== PG 14:0_18:2 ==

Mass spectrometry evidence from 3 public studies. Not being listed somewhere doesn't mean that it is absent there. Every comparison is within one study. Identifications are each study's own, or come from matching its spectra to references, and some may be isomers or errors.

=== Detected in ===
* liver (Mus musculus) — 1 study
* cultured cells (Mycoplasma mycoides) — 1 study

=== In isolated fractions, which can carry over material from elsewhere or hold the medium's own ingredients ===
* skeletal muscle, mitochondria (Mus musculus) — 1 study

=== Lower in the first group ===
* chronic 10% CCl4 vs olive oil control, in liver of adult male mice: 3.1× (n=6)
* acute 1% CCl4 vs olive oil control, in liver of adult male mice: 1.6× (n=6)
* acute 5% CCl4 vs olive oil control, in liver of adult male mice: 1.6× (n=6)